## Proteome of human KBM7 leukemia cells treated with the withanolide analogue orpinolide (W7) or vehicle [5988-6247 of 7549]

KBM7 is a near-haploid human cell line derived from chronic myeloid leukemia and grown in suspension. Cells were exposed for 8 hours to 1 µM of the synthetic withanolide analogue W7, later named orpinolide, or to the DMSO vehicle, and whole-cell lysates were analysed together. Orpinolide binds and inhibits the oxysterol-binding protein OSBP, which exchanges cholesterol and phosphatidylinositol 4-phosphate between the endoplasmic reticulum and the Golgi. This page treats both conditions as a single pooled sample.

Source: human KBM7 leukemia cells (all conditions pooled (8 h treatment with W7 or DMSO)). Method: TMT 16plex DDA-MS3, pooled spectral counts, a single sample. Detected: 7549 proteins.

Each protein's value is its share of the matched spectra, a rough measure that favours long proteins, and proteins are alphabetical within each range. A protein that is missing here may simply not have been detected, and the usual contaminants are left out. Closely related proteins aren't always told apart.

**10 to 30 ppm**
symbol	name
ACSM3	Acyl-coenzyme A synthetase ACSM3, mitochondrial
ACTR3B	Actin-related protein 3B
AGAP1	Arf-GAP with GTPase, ANK repeat and PH domain-containing protein 1
AP4M1	AP-4 complex subunit mu-1
APBA3	Amyloid-beta A4 precursor protein-binding family A member 3
APBB1	Amyloid beta precursor protein binding family B member 1
ARHGAP22	Rho GTPase-activating protein 22
ARHGEF3	Rho guanine nucleotide exchange factor 3
ARL3	ADP-ribosylation factor-like protein 3
ARL6IP6	ADP-ribosylation factor-like protein 6-interacting protein 6
ASCC1	Activating signal cointegrator 1 complex subunit 1
ATG101	Autophagy-related protein 101
ATOX1	Copper transport protein ATOX1
B3GALT6	Beta-1,3-galactosyltransferase 6
B4GAT1	Beta-1,4-glucuronyltransferase 1
BATF3	Basic leucine zipper transcriptional factor ATF-like 3
BCL3	B-cell lymphoma 3 protein
BCL9L	B-cell CLL/lymphoma 9-like protein
BICRA	BRD4-interacting chromatin-remodeling complex-associated protein
BIN3	Bridging integrator 3
BLOC1S1	Biogenesis of lysosome-related organelles complex 1 subunit 1
BLOC1S2	Biogenesis of lysosome-related organelles complex 1 subunit 2
BLTP1	Bridge-like lipid transfer protein family member 1
BRMS1L	Breast cancer metastasis-suppressor 1-like protein
BTBD10	BTB/POZ domain-containing protein 10
C19orf47	Uncharacterized protein C19orf47
C3orf38	Uncharacterized protein C3orf38
C8orf82	UPF0598 protein C8orf82
CAPN5	Calpain-5
CBR4	3-oxoacyl-[acyl-carrier-protein] reductase
CCNT2	Cyclin-T2
CDC42BPG	Serine/threonine-protein kinase MRCK gamma
CENATAC	Centrosomal AT-AC splicing factor
CENPL	Centromere protein L
CENPO	Centromere protein O
CEP43	Centrosomal protein 43
CERK	Ceramide kinase
CHPF	Chondroitin sulfate synthase 2
CIAO3	Cytosolic iron-sulfur assembly component 3
CIC	Protein capicua homolog
CLCN3	H(+)/Cl(-) exchange transporter 3
CLSTN1	Calsyntenin-1
CMTM3	CKLF-like MARVEL transmembrane domain-containing protein 3
CNOT6L	CCR4-NOT transcription complex subunit 6-like
COPRS	Coordinator of PRMT5 and differentiation stimulator
COX15	Heme A synthase COX15
CSNK1D	Casein kinase I isoform delta
CSRP2	Cysteine and glycine-rich protein 2
DAP	Death-associated protein 1
DBT	Lipoamide acyltransferase component of branched-chain alpha-keto acid dehydrogenase complex, mitochondrial
DCUN1D4	DCN1-like protein 4
DEGS1	Sphingolipid delta(4)-desaturase DES1
DHRS13	Dehydrogenase/reductase SDR family member 13
DIPK2A	Divergent protein kinase domain 2A
DLC1	Rho GTPase-activating protein 7
DPAGT1	UDP-N-acetylglucosamine--dolichyl-phosphate N-acetylglucosaminephosphotransferase
DPH1	2-(3-amino-3-carboxypropyl)histidine synthase subunit 1
DPH7	Diphthine methyltransferase
DSTYK	Dual serine/threonine and tyrosine protein kinase
EFCAB14	EF-hand calcium-binding domain-containing protein 14
ELF2	ETS-related transcription factor Elf-2
ENSEMBL:ENSBTAP00000032840	(Bos taurus) similar to apolipoprotein B, partial
EPN2	Epsin-2
EPS8L2	Epidermal growth factor receptor kinase substrate 8-like protein 2
ETAA1	Ewing's tumor-associated antigen 1
EXOG	Nuclease EXOG, mitochondrial
FAM78A	Protein FAM78A
FBH1	F-box DNA helicase 1
FBXO42	F-box only protein 42
FBXO9	F-box only protein 9
FCHO1	F-BAR domain only protein 1
FIG4	Polyphosphoinositide phosphatase
FKBP7	Peptidyl-prolyl cis-trans isomerase FKBP7
FMNL2	Formin-like protein 2
FZD3	Frizzled-3
GET1	Guided entry of tail-anchored proteins factor 1
GKAP1	G kinase-anchoring protein 1
GOSR2	Golgi SNAP receptor complex member 2
GPN3	GPN-loop GTPase 3
GRAMD1B	Protein Aster-B
GRPEL2	GrpE protein homolog 2, mitochondrial
GTF3A	Transcription factor IIIA
GTPBP10	GTP-binding protein 10
GUCY1B1	Guanylate cyclase soluble subunit beta-1
HIF1AN	Hypoxia-inducible factor 1-alpha inhibitor
HIVEP3	Transcription factor HIVEP3
HS1BP3	HCLS1-binding protein 3
IFRD2	Interferon-related developmental regulator 2
IFT88	Intraflagellar transport protein 88 homolog
IRF5	Interferon regulatory factor 5
ITGA7	Integrin alpha-7
ITGB1BP1	Integrin beta-1-binding protein 1
IVNS1ABP	Influenza virus NS1A-binding protein
KBTBD2	Kelch repeat and BTB domain-containing protein 2
KCTD15	BTB/POZ domain-containing protein KCTD15
KCTD18	BTB/POZ domain-containing protein KCTD18
KCTD20	BTB/POZ domain-containing protein KCTD20
KDM1B	Lysine-specific histone demethylase 2
KIAA0586	Protein TALPID3
KIF3C	Kinesin-like protein KIF3C
KIRREL1	Kin of IRRE-like protein 1
LAGE3	EKC/KEOPS complex subunit LAGE3
LCMT1	Leucine carboxyl methyltransferase 1
LIN37	Protein lin-37 homolog
LY75	Lymphocyte antigen 75
MAP4K2	Mitogen-activated protein kinase kinase kinase kinase 2
MBTD1	MBT domain-containing protein 1
MDP1	Magnesium-dependent phosphatase 1
MECOM	Histone-lysine N-methyltransferase MECOM
MED11	Mediator of RNA polymerase II transcription subunit 11
MED13	Mediator of RNA polymerase II transcription subunit 13
MED15	Mediator of RNA polymerase II transcription subunit 15
MED30	Mediator of RNA polymerase II transcription subunit 30
MED8	Mediator of RNA polymerase II transcription subunit 8
MEIS1	Homeobox protein Meis1
MERTK	Tyrosine-protein kinase Mer
METTL8	tRNA N(3)-cytidine methyltransferase METTL8, mitochondrial
MID1IP1	Mid1-interacting protein 1
MIIP	Migration and invasion-inhibitory protein
MINK1	Misshapen-like kinase 1
MKNK1	MAP kinase-interacting serine/threonine-protein kinase 1
MLLT3	Protein AF-9
MMADHC	Cobalamin trafficking protein CblD
MND1	Meiotic nuclear division protein 1 homolog
MOB2	MOB kinase activator 2
MPP2	MAGUK p55 subfamily member 2
MRPL41	Large ribosomal subunit protein mL41
MRPS12	Small ribosomal subunit protein uS12m
MRPS21	Small ribosomal subunit protein bS21m
MSANTD4	Myb/SANT-like DNA-binding domain-containing protein 4
MSL3	MSL complex subunit 3
MTERF3	Transcription termination factor 3, mitochondrial
MTFP1	Mitochondrial fission process protein 1
MTMR14	Phosphatidylinositol-3,5-bisphosphate 3-phosphatase MTMR14
MYH2	Myosin-2
MYL6B	Myosin light chain 6B
NAB2	NGFI-A-binding protein 2
NADK	NAD kinase
NCSTN	Nicastrin
NDUFS5	NADH dehydrogenase [ubiquinone] iron-sulfur protein 5
NFIL3	Nuclear factor interleukin-3-regulated protein
NOL4L	Nucleolar protein 4-like
NOMO2	BOS complex subunit NOMO2
NPRL2	GATOR1 complex protein NPRL2
NR2C2AP	Nuclear receptor 2C2-associated protein
NR2F6	Nuclear receptor subfamily 2 group F member 6
NT5DC3	5'-nucleotidase domain-containing protein 3
NUFIP1	FMR1-interacting protein NUFIP1
NXF3	Nuclear RNA export factor 3
OIP5	Protein Mis18-beta
PAG1	Phosphoprotein associated with glycosphingolipid-enriched microdomains 1
PARP2	Poly [ADP-ribose] polymerase 2
PCGF5	Polycomb group RING finger protein 5
PDK2	[Pyruvate dehydrogenase (acetyl-transferring)] kinase isozyme 2, mitochondrial
PER1	Period circadian protein homolog 1
PEX11B	Peroxisomal membrane protein 11B
PJA1	E3 ubiquitin-protein ligase Praja-1
PLCD1	1-phosphatidylinositol 4,5-bisphosphate phosphodiesterase delta-1
PLEK	Pleckstrin
POLE4	DNA polymerase epsilon subunit 4
POT1	Protection of telomeres protein 1
PPIL3	Peptidyl-prolyl cis-trans isomerase-like 3
PPP1R13B	Apoptosis-stimulating of p53 protein 1
PPP1R16A	Protein phosphatase 1 regulatory subunit 16A
PSMG4	Proteasome assembly chaperone 4
PTPN14	Tyrosine-protein phosphatase non-receptor type 14
PTPRG	Receptor-type tyrosine-protein phosphatase gamma
PTTG1	Securin
PURB	Transcriptional regulator protein Pur-beta
PUS10	tRNA pseudouridine synthase Pus10
PYROXD1	Pyridine nucleotide-disulfide oxidoreductase domain-containing protein 1
Q6ZSR9	Uncharacterized protein FLJ45252
RAB15	Ras-related protein Rab-15
RAB33A	Ras-related protein Rab-33A
RAB4A	Ras-related protein Rab-4A
RAB4B	Ras-related protein Rab-4B
RAB8B	Ras-related protein Rab-8B
RALB	Ras-related protein Ral-B
RASSF5	Ras association domain-containing protein 5
RBM41	RNA-binding protein 41
REEP6	Receptor expression-enhancing protein 6
RETREG2	Reticulophagy regulator 2
RHOXF2B	Rhox homeobox family member 2B
RIC1	Guanine nucleotide exchange factor subunit RIC1
RILPL2	RILP-like protein 2
RNASEH1	Ribonuclease H1
RNF138	E3 ubiquitin-protein ligase RNF138
RNF5	E3 ubiquitin-protein ligase RNF5
RNF6	E3 ubiquitin-protein ligase RNF6
RWDD4	RWD domain-containing protein 4
SAR1B	Small COPII coat GTPase SAR1B
SCARB1	Scavenger receptor class B member 1
SDSL	Serine dehydratase-like
SELENON	Selenoprotein N
SENP5	Sentrin-specific protease 5
SEPTIN5	Septin-5
SH3PXD2B	SH3 and PX domain-containing protein 2B
SHFL	Shiftless antiviral inhibitor of ribosomal frameshifting protein
SIGLEC10	Sialic acid-binding Ig-like lectin 10
SIRT6	NAD-dependent protein deacylase sirtuin-6
SLC1A3	Excitatory amino acid transporter 1
SLC27A3	Long-chain fatty acid transport protein 3
SLC38A1	Sodium-coupled neutral amino acid symporter 1
SLC38A2	Sodium-coupled neutral amino acid symporter 2
SLC43A1	Large neutral amino acids transporter small subunit 3
SLC52A2	Solute carrier family 52, riboflavin transporter, member 2
SMARCAL1	SWI/SNF-related matrix-associated actin-dependent regulator of chromatin subfamily A-like protein 1
SMCR8	Guanine nucleotide exchange protein SMCR8
SMYD5	Protein-lysine N-trimethyltransferase SMYD5
SNX13	Sorting nexin-13
SNX8	Sorting nexin-8
SNX9	Sorting nexin-9
SPINT2	Kunitz-type protease inhibitor 2
SRC	Proto-oncogene tyrosine-protein kinase Src
STAP1	Signal-transducing adaptor protein 1
STAT2	Signal transducer and activator of transcription 2
STK11	Serine/threonine-protein kinase STK11
STS	Steryl-sulfatase
TAF9	Transcription initiation factor TFIID subunit 9
TCP11L1	T-complex protein 11-like protein 1
TECPR2	Tectonin beta-propeller repeat-containing protein 2
TIGD2	Tigger transposable element-derived protein 2
TMEM135	Transmembrane protein 135
TMEM161A	Transmembrane protein 161A
TMEM205	Transmembrane protein 205
TMEM41A	Transmembrane protein 41A
TMEM65	Transmembrane protein 65
TMEM9B	Transmembrane protein 9B
TNFAIP8	Tumor necrosis factor alpha-induced protein 8
TNIP2	TNFAIP3-interacting protein 2
TPCN1	Two pore channel protein 1
TRADD	Tumor necrosis factor receptor type 1-associated DEATH domain protein
TRIM4	E3 ubiquitin-protein ligase TRIM4
TRMT2B	tRNA (uracil-5-)-methyltransferase homolog B
TRPT1	tRNA 2'-phosphotransferase 1
TSNARE1	t-SNARE domain-containing protein 1
TTC14	Tetratricopeptide repeat protein 14
TTC3	E3 ubiquitin-protein ligase TTC3
TTC31	Tetratricopeptide repeat protein 31
TUSC1	Tumor suppressor candidate gene 1 protein
TXNDC15	Thioredoxin domain-containing protein 15
UBAC2	Ubiquitin-associated domain-containing protein 2
UBE2Q2	Ubiquitin-conjugating enzyme E2 Q2
UVRAG	UV radiation resistance-associated gene protein
VCAN	Versican core protein
VPS37C	Vacuolar protein sorting-associated protein 37C
VTI1B	Vesicle transport through interaction with t-SNAREs homolog 1B
WDR37	WD repeat-containing protein 37
WDR62	WD repeat-containing protein 62
XXYLT1	Xyloside xylosyltransferase 1
YIF1B	Protein YIF1B
YY1AP1	YY1-associated protein 1
ZBTB17	Zinc finger and BTB domain-containing protein 17
ZC3H6	Zinc finger CCCH domain-containing protein 6
ZKSCAN8	Zinc finger protein with KRAB and SCAN domains 8
ZNF33A	Zinc finger protein 33A
ZNF579	Zinc finger protein 579
ZNF655	Zinc finger protein 655
ZNF658	Zinc finger protein 658
ZSCAN29	Zinc finger and SCAN domain-containing protein 29